## Dis3l2 (DIS3-like exonuclease 2) in Mus musculus

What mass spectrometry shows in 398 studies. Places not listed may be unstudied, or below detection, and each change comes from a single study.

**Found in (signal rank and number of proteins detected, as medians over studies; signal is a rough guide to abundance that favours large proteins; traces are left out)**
  pancreas  rank 580 of 7400 (2 studies, 360 to 800)
  embryo head  rank 780 of 7400 (1 study)
  lens fiber cells  rank 520 of 2300 (1 study)
  lens  rank 760 of 3100 (2 studies, 740 to 770)
  B16-F10 cells  rank 1200 of 7400 (1 study)
  lymph node T cells  rank 1400 of 7000 (1 study)
  neocortex  rank 1200 of 5100 (1 study)
  embryonic cerebral cortex  rank 1500 of 6200 (2 studies, 810 to 2100)
  thalamus  rank 1900 of 8800 (1 study)
  RAW264.7 cells (Mus musculus with Streptococcus suis)  rank 1100 of 2800 (1 study)
  midbrain  rank 1600 of 5100 (1 study)
  neuroblastoma tumor  rank 2000 of 8200 (2 studies, 1900 to 2000)
  Th17 cells  rank 1700 of 6000 (1 study)
  cortical neurons (Mus musculus with West Nile virus)  rank 1500 of 4800 (1 study)
  glomeruli  rank 2200 of 9700 (1 study)
  NSC-34 cells  rank 1800 of 6300 (1 study)
  anterior presomitic mesoderm  rank 2000 of 7500 (1 study)
  B cells  rank 1900 of 6800 (2 studies, 760 to 3000)
  mast cells  rank 1900 of 6600 (1 study)
  somites  rank 2000 of 7500 (1 study)
  blood progenitor cells  rank 2200 of 8300 (1 study)
  preCFU-E bone marrow progenitors  rank 1600 of 4400 (1 study)
  posterior presomitic mesoderm  rank 2100 of 7400 (1 study)
  Th2 cells  rank 2000 of 7200 (2 studies, 1600 to 2500)
  cortex  rank 1600 of 4600 (2 studies, 1600 to 1700)
  B16 cells  rank 1800 of 5600 (1 study)
  AML cells  rank 1800 of 5600 (1 study)
  cortical astrocytes  rank 2000 of 6500 (1 study)
  induced regulatory T cells  rank 1600 of 3800 (1 study)
  T cells  rank 2000 of 6100 (3 studies, 780 to 2800)
  subcutaneous adipose tissue  rank 2400 of 8700 (1 study)
  activated B cells  rank 2300 of 7800 (2 studies, 2100 to 2500)
  prefrontal cortex  rank 2100 of 6200 (3 studies, 1600 to 2200)
  naive CD4+ T cells  rank 1800 of 4500 (1 study)
  preMegE bone marrow progenitors  rank 1700 of 4200 (1 study)
  fetal liver HSPCs  rank 1700 of 3800 (1 study)
  reticulocytes  rank 1200 of 2000 (1 study)
  visceral adipose tissue  rank 2600 of 8700 (1 study)
  E0771 cells  rank 2200 of 6000 (1 study)
  activated CD4+ T cells  rank 1900 of 4600 (2 studies, 1800 to 2000)
  activated splenocytes  rank 2000 of 5000 (1 study)
  spleen  rank 2300 of 6600 (11 studies, middle half 2300 to 2900)
  lineage-negative bone marrow cells  rank 1800 of 4000 (1 study)
  nucleus pulposus  rank 1900 of 4300 (1 study)
  retinal progenitor cells  rank 2000 of 4700 (1 study)
  heart left ventricle  rank 2100 of 5000 (3 studies, 1600 to 2400)
  Ba/F3 cells  rank 2100 of 5300 (2 studies, 1500 to 2700)
  liver sinusoidal endothelial cells  rank 2400 of 6500 (1 study)
  dorsal root ganglion  rank 2600 of 7900 (3 studies, 2300 to 4100)
  bone marrow pro/pre-B cells  rank 1900 of 4200 (1 study)
  spleen B cells  rank 2300 of 5900 (2 studies)
  cancer-associated fibroblasts  rank 2200 of 5500 (1 study)
  intestinal crypts  rank 1900 of 4100 (1 study)
  N9 microglia  rank 2400 of 6300 (1 study)
  diaphragm  rank 2400 of 6100 (1 study)
  primary neurons  rank 2900 of 9200 (1 study)
  MH22a cells  rank 2400 of 6300 (1 study)
  IMG microglial cells  rank 2700 of 7700 (2 studies, 2600 to 2800)
  paw skin  rank 2600 of 6900 (2 studies, 2300 to 2900)
  MutuDC cells  rank 2500 of 6400 (1 study)
  pluripotent stem cells  rank 2600 of 7000 (1 study)
  bone marrow-derived macrophages  rank 2500 of 6200 (7 studies, 1700 to 3700)
  colon epithelial cells  rank 2700 of 7300 (2 studies, 2300 to 3100)
  CD4+ T cells  rank 2700 of 7100 (7 studies, 1800 to 3600)
  preosteoclasts  rank 2400 of 5600 (1 study)
  CD8+ T cells  rank 2700 of 6800 (9 studies, middle half 2300 to 3600)
  ovary  rank 2700 of 6900 (2 studies, 2200 to 3200)
  bone marrow inflammatory monocytes  rank 2700 of 6700 (1 study)
  cerebral cortex  rank 2600 of 6500 (10 studies, middle half 1600 to 2900)
  inhibitory forebrain neurons  rank 2000 of 3800 (1 study)
  tail tendon  rank 1600 of 2300 (1 study)
  immortalized bone marrow-derived macrophages  rank 2400 of 5100 (3 studies, 2100 to 3200)
  brain  rank 2600 of 5900 (31 studies, middle half 2000 to 2800)
  LLC cells  rank 2500 of 5500 (1 study)
  bone marrow  rank 3000 of 7600 (2 studies, 2200 to 3700)
  thymus  rank 3000 of 7800 (3 studies, 1900 to 3100)
  liver  rank 2600 of 5700 (52 studies, middle half 2000 to 3100)
  natural killer cells  rank 2300 of 4600 (2 studies, 2100 to 2500)
  kidney  rank 2600 of 5900 (15 studies, middle half 2500 to 3300)
  hypothalamus  rank 2700 of 6200 (6 studies, 2000 to 4300)
  quadriceps muscle  rank 2200 of 4200 (2 studies, 1300 to 3200)
  cytotoxic T cells  rank 2800 of 6600 (5 studies, 2500 to 3500)
  retina  rank 2700 of 6100 (5 studies, 2100 to 3100)
  testis  rank 2900 of 7200 (5 studies, 2100 to 4200)
  cortical neurons  rank 2600 of 5800 (6 studies, 1400 to 3600)
  colon  rank 3300 of 8800 (3 studies, 2400 to 4800)
  kidney glomerulus  rank 3200 of 8800 (1 study)
  BMA3.1A7 cells  rank 2600 of 5500 (1 study)
  jejunum  rank 3100 of 7600 (2 studies, 2700 to 3400)
  head  rank 2700 of 5800 (1 study)
  lung tumor  rank 2400 of 4400 (1 study)
  embryo  rank 2600 of 5400 (2 studies, 1500 to 3700)
  RAW264.7 cells  rank 2600 of 5300 (3 studies, 2300 to 3100)
  C2C12 cells  rank 2800 of 6100 (2 studies, 2600 to 2900)
  forebrain excitatory neurons  rank 2400 of 4700 (1 study)
  liver endothelial cells  rank 2300 of 4100 (1 study)
  Paneth cells  rank 2400 of 4600 (1 study)
  hippocampus  rank 2600 of 5300 (23 studies, middle half 2000 to 3200)
  Paneth cells (Mus musculus with Salmonella enterica)  rank 2500 of 4600 (1 study)
  corpus callosum  rank 2600 of 5100 (2 studies, 2200 to 3100)
  round spermatids  rank 2900 of 6100 (2 studies, 2800 to 3000)
  gastrocnemius muscle  rank 2400 of 4100 (3 studies, 1900 to 2600)
  striatum  rank 2900 of 6100 (6 studies, 1400 to 3800)
  colon epithelium (Mus musculus with Citrobacter rodentium)  rank 2900 of 6300 (1 study)
  embryonic stem cells  rank 2900 of 6200 (10 studies, middle half 2800 to 3200)
  brown adipose tissue  rank 2900 of 6100 (3 studies, 2600 to 4100)
  cortical cultures (Mus musculus with Human alphaherpesvirus 1)  rank 2400 of 4100 (1 study)
  spleen T cells  rank 2200 of 3300 (1 study)
  soleus muscle  rank 2700 of 5000 (2 studies, 2600 to 2800)
  large intestine  rank 3300 of 7300 (1 study)
  back skin  rank 2300 of 3600 (1 study)
  podocytes  rank 3300 of 7400 (1 study)
  colon (Mus musculus with Citrobacter rodentium)  rank 2700 of 4700 (1 study)
  sciatic nerve  rank 3200 of 7000 (3 studies, 2400 to 4400)
  γδT17 cells  rank 3000 of 6100 (1 study)
  T-cell blasts  rank 2500 of 4100 (1 study)
  nucleus accumbens  rank 2900 of 5400 (1 study)
  ileum  rank 3100 of 6100 (1 study)
  gonadal adipose tissue  rank 3200 of 6400 (1 study)
  small intestine  rank 3100 of 6000 (2 studies, 2200 to 4100)
  cerebellum  rank 3300 of 6600 (5 studies, 2900 to 4300)
  alveolar macrophages  rank 2600 of 4000 (1 study)
  peritoneal mast cells  rank 2800 of 4700 (1 study)
  muscle  rank 2400 of 3500 (1 study)
  spermatocytes  rank 3400 of 7000 (1 study)
  LM3 cells  rank 3100 of 5800 (1 study)
  cardiac outflow tract  rank 3200 of 6200 (1 study)
  bEnd.3 cells  rank 3000 of 5300 (2 studies, 2900 to 3100)
  gastruloids  rank 2700 of 4400 (1 study)
  skeletal muscle  rank 2600 of 3800 (5 studies, 1600 to 3700)
  Hoxb8-derived macrophages  rank 3000 of 5100 (2 studies, 2900 to 3100)
  ML-1 cells  rank 3500 of 7000 (1 study)
  spinal cord macrophages  rank 3800 of 8400 (1 study)
  naive CD8+ T cells  rank 2900 of 4700 (2 studies, 2400 to 3300)
  cortical cultures  rank 2700 of 4200 (1 study)
  proximal colon  rank 3300 of 5900 (1 study)
  cultured microglia  rank 3600 of 7000 (1 study)
  muscle stem cells  rank 3500 of 6900 (1 study)
  lung  rank 3400 of 6500 (12 studies, middle half 2700 to 3700)
  subcutaneous white adipose tissue  rank 3600 of 7100 (2 studies, 3300 to 3900)
  spermatogonia  rank 3300 of 5900 (2 studies, 2800 to 3800)
  olfactory bulb  rank 3100 of 5200 (2 studies, 2100 to 4200)
  BV-2 cells  rank 3700 of 7100 (2 studies, 3600 to 3700)
  distal colon  rank 3400 of 6000 (1 study)
  mIMCD-3 cells  rank 3100 of 5100 (2 studies, 2800 to 3400)
  NIH-3T3 cells  rank 3600 of 6800 (3 studies, 2800 to 3600)
  heart  rank 3100 of 4800 (9 studies, middle half 2700 to 3700)
  right atrium  rank 3300 of 5500 (2 studies, 2800 to 3700)
  stomach  rank 3900 of 7700 (3 studies, 3000 to 4300)
  tenocytes  rank 3500 of 6200 (1 study)
  intestine  rank 3900 of 7800 (2 studies, 3700 to 4200)
  microglia  rank 3600 of 6300 (7 studies, 2300 to 5600)
  embryonic fibroblasts  rank 3700 of 6800 (12 studies, middle half 3000 to 4100)
  CGR8 cells  rank 3500 of 6000 (1 study)
  pancreatic islets  rank 3800 of 7200 (4 studies, 3500 to 4400)
  hippocampal neurons  rank 3900 of 7300 (2 studies, 3600 to 4100)
  adipose tissue  rank 3700 of 6500 (1 study)
  intestinal organoids  rank 3300 of 5300 (2 studies, 2600 to 4100)
  gastric epithelial cells  rank 3000 of 4400 (1 study)
  left atrium  rank 3300 of 5300 (2 studies, 2900 to 3800)
  lung fibroblasts  rank 3900 of 7100 (1 study)
  pancreatic cancer organoids  rank 3300 of 5100 (1 study)
  forebrain  rank 4000 of 7600 (1 study)
  peritoneal macrophages  rank 3800 of 6800 (1 study)
  macrophages  rank 3400 of 5500 (2 studies)
  right ventricle  rank 3200 of 4900 (2 studies, 3000 to 3500)
  marginal zone B cells  rank 3300 of 4900 (1 study)
  splenic marginal zone B cells  rank 3300 of 4900 (1 study)
  peritoneal exudate cells  rank 3200 of 4700 (1 study)
  J774A.1 cells  rank 3700 of 5900 (1 study)
  brain endothelial cells  rank 3800 of 6400 (2 studies, 2700 to 4900)
  spinal cord neural stem cells  rank 3500 of 5400 (1 study)
  femur  rank 3800 of 6200 (1 study)
  gonadal white adipocytes  rank 4200 of 7600 (1 study)
  MIN6 cells  rank 4400 of 8300 (1 study)
  pancreatic epithelial cells  rank 3500 of 5400 (1 study)
  epididymal white adipose tissue  rank 4000 of 6700 (2 studies, 3800 to 4200)
  spinal cord stem cell cultures  rank 3400 of 4900 (1 study)
  hematopoietic progenitor cells  rank 4000 of 6600 (1 study)
  primary myoblasts  rank 3800 of 6000 (1 study)
  intestinal epithelial cells  rank 4200 of 7300 (1 study)
  hepatoma cells  rank 4700 of 8600 (1 study)
  pelvis  rank 4000 of 6100 (1 study)
  forearm bone  rank 4100 of 6400 (1 study)
  splenic red pulp macrophages  rank 4100 of 6400 (1 study)
  Neuro-2a cells  rank 4400 of 7200 (2 studies, 4000 to 4800)
  Hepa 1-6 cells  rank 4600 of 7800 (1 study)
  glomerulus  rank 4200 of 6300 (3 studies, 2800 to 5100)
  kidney tubules  rank 4500 of 6600 (1 study)
  fibroblasts  rank 5000 of 7900 (1 study)

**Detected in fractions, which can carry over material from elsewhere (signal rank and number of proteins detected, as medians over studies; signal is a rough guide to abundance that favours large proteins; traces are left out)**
  testis, extracellular vesicles  rank 110 of 500 (1 study)
  bone marrow, cytoplasm  rank 1800 of 7300 (1 study)
  cerebral cortex, synaptoneurosomes  rank 1900 of 8600 (1 study)

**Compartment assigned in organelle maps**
  actin-binding proteins  cortical neurons
  cytoplasm  liver

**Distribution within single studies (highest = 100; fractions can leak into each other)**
  paw skin 100, dorsal spinal cord 64, dorsal root ganglion 60, sciatic nerve 47
  fractions of neural stem cells: cytosol 100, whole 55, nucleus 14

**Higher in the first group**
  LPS + IL-4 stimulation vs naive — primary B cells from mouse lymph nodes, activated in culture — 2.1x (n=3)
  activated vs naive — primary B cells from mouse lymph nodes — 2.2x (n=3)
  LPS and IL-4 (24 h) vs naive — CD19+ B cells sorted from lymph nodes of adult C57BL/6 mice — 1.6x (n=3)
  anti-CD40 (40 h) vs naive — B cells purified from lymph nodes of adult C57BL/6 mice — 1.8x (n=3)
  anti-CD40 + IL-4 (40 h) vs naive — B cells purified from lymph nodes of adult C57BL/6 mice — 1.7x (n=3)
  anti-IgM (40 h) vs naive — B cells purified from lymph nodes of adult C57BL/6 mice — 2.1x (n=3)
  anti-IgM + anti-CD40 (40 h) vs naive — B cells purified from lymph nodes of adult C57BL/6 mice — 2x (n=3); this study has 2 more such comparisons
  Lonp1 siRNA knockdown (48 h) vs non-targeting siRNA — immortalized mouse embryonic fibroblasts — quantified only in LONP1 KD (n=3)
  Clpp knockout plus Lonp1 knockdown vs control — immortalized mouse embryonic fibroblasts — quantified only in CLPP KO + LONP1 KD (n=3)
  120 h vs 0 h — mouse embryonic stem cell-derived gastruloids — 1.5x (n=3)
  96 h vs 0 h — mouse embryonic stem cell-derived gastruloids — 1.9x (n=3)
  ethanol vs untreated, in Bbs4 knockout cells — mouse kidney medullary (KM) cells — quantified only in Bbs4 KO EtOH (n=3)
  p62 T352A knock-in vs p62 wild type, both with hepatocyte Atg7 knockout — cytoplasmic fraction of livers from 3-month-old C57BL/6 mice — 1.6x
  32 °C vs 37 °C, both in 350 mOsm/l medium — quiescent primary lung fibroblasts from mice, grown to confluence in culture — 1.3x (n=2)
  round spermatids vs late diplotene spermatocytes — sorted male germ cells from mouse testis — 2.9x (n=3)

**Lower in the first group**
  Zbed6 knockout vs wild type — C2C12 mouse myoblast cells — 1.7x
  CD3/CD28 activation for 48 h vs non-stimulated, empty vector — primary CD4+ T cells from mice transduced with an empty vector — 1.7x (n=4)
  CYLD-deficient vs wild-type, day 3 of reprogramming — mouse embryonic fibroblasts and early iPSC colonies during reprogramming with Yamanaka factors — 2.1x (n=3)
  CYLD-deficient vs wild-type, day 4 of reprogramming — mouse embryonic fibroblasts and early iPSC colonies during reprogramming with Yamanaka factors — 1.8x (n=3)
  day 3 vs day 0 of reprogramming, wild-type — mouse embryonic fibroblasts and early iPSC colonies during reprogramming with Yamanaka factors — 2.1x (n=3)
  day 3 vs day 0 of reprogramming, CYLD-deficient — mouse embryonic fibroblasts and early iPSC colonies during reprogramming with Yamanaka factors — 5.2x (n=3)
  2iL to serum/LIF for 3 days vs 2iL — mouse E14Tg2a embryonic stem cells — 1.8x (n=3)
  2iL to serum/LIF for 7 days vs 2iL — mouse E14Tg2a embryonic stem cells — 2x (n=3)
  differentiated enterocyte-like state (Wnt inhibition with IWP-2) vs crypt-like state (Wnt stimulation with CHIR99021) — mini-gut organoids grown from mouse Lgr5+ intestinal stem cells in Matrigel — 1.5x (n=3)
  differentiated (Wnt inhibition, IWP-2) vs crypt-like (Wnt stimulation, CHIR99021) — mini-gut organoids grown in Matrigel from mouse Lgr5+ intestinal stem cells — 1.5x (n=3)
  30% caloric restriction vs ad libitum feeding, both with vehicle — kidney of adult male C57Bl6 mice — quantified only in ad libitum (n=5)
  hepatocyte-specific HyD-LIR-Venus expression (Alb-Cre) vs HyD-LIR flox/flox control without Cre — livers of 5-week-old HyD-LIR flox/flox mice — 1.4x
  hepatocyte-specific Atg7 knockout vs control — cytoplasmic fraction of livers from 3-month-old C57BL/6 mice — 1.5x
  osmotic stress (sucrose 450 mosm/L, 24 h) vs control medium, both Bpgm knockdown — mouse embryonic fibroblast (MEF) cells — 2.6x (n=5)

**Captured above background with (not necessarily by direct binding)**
  B2 SINE 5' fragment RNA pull-down vs biotin-only pull-down — sciatic nerve axoplasm of mice, pulled down with biotinylated RNA — 3.5x (n=3)
  B2 SINE 3' fragment RNA pull-down vs biotin-only pull-down — sciatic nerve axoplasm of mice, pulled down with biotinylated RNA — 4.8x (n=3)
  Anxa1-Cre APEX2 pull-down vs Cre-negative control, Lrrk2 G2019S vehicle — streptavidin pull-downs of APEX2-biotinylated proteins from the striatum of adult mice with Anxa1-Cre-targeted dopamine axons — quantified only in G2019S vehicle (n=3)

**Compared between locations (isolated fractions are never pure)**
  isolated brain endothelial cells vs full brain tissue — Mus musculus — 4x lower (n=4)
  nucleus vs whole cell input — mouse neural stem cells — 3.9x lower (n=4)
  nucleus vs cytosol — mouse neural stem cells — 7.2x lower (n=4)

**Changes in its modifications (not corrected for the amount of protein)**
  S12 phosphorylation (Q8CI75): HBSS starvation (1 h) vs fed DMEM, in ULK1-re-expressing cells — ULK1/ULK2 double knockout mouse embryonic fibroblasts — 2.1x higher (n=5)
  S12 phosphorylation (Q8CI75): high KCl (56 mM, 5 min) vs low KCl (5.6 mM, 5 min) — cultured hippocampal neurons from mouse embryos (DIV21) — 1.8x lower (n=4)
  S12 phosphorylation (Q8CI75): TrkC D240A;D242A knock-in vs wild type — hippocampus of 4-week-old mice — 1.4x higher (n=4)
  S172 phosphorylation (Q8CI75): Fgfr2 lacking exon 18 overexpression vs GFP — mouse NMuMG mammary epithelial cells stably expressing the indicated construct — 1.6x lower (n=4)
  S192 phosphorylation (Q8CI75): norepinephrine (30 min) vs untreated — isolated pancreatic islets of mice — 2.4x lower (n=3)
  S194 phosphorylation (Q8CI75): norepinephrine (30 min) vs untreated — isolated pancreatic islets of mice — 2.3x lower (n=3)
  S31 phosphorylation (Q8CI75): 30 min of epiblast-like cell induction vs untreated — mouse embryonic stem cells (E14TG2a) differentiated towards epiblast-like cells — 2.7x lower (n=4)
  S31 phosphorylation (Q8CI75): 72 h of epiblast-like cell induction vs untreated — mouse embryonic stem cells (E14TG2a) differentiated towards epiblast-like cells — 4x lower (n=4)
  S31 phosphorylation (Q8CI75): etoposide (0.5 µM, 4 h) vs untreated — mouse embryonic stem cells grown in SILAC medium — 3.5x lower (n=2)
  S31 phosphorylation (Q8CI75): day 3 vs day 1 after plating, Erk1 R84H — mouse NIH3T3 cell clones stably expressing human Erk1 — 2.8x lower (n=3)
  S31 phosphorylation (Q8CI75): day 3 vs day 1 after plating, Erk1 R84S — mouse NIH3T3 cell clones stably expressing human Erk1 — 3.5x lower (n=3)
  S864 phosphorylation (Q8CI75): day 3 vs day 1 after plating, Erk1 R84H — mouse NIH3T3 cell clones stably expressing human Erk1 — 1.7x higher (n=3)
  S864 phosphorylation (Q8CI75): Fgfr2 lacking exon 18 overexpression vs GFP — mouse NMuMG mammary epithelial cells stably expressing the indicated construct — 1.7x lower (n=4)
  S864 phosphorylation (Q8CI75): Fgfr2 lacking exon 18 vs full-length Fgfr2 — mouse NMuMG mammary epithelial cells stably expressing the indicated construct — 1.6x lower (n=4)